== Sulfate transport system permease protein CysT (cysU) in Escherichia coli ==

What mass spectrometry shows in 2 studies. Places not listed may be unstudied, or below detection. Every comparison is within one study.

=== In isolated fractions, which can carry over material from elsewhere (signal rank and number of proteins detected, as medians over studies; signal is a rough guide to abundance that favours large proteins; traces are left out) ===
  cultured cells, protein aggregates — rank 550 of 2400 (1 study)

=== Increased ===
  editing-deficient IleRS vs wild-type IleRS, both with clpB deletion and norvaline added [Escherichia coli K-12 cells]: 1.5x (n=4)

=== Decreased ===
  glucose plus casamino acids vs glucose only, wild type [Escherichia coli BW25113 cells grown in M9 minimal medium]: 1.7x (n=3)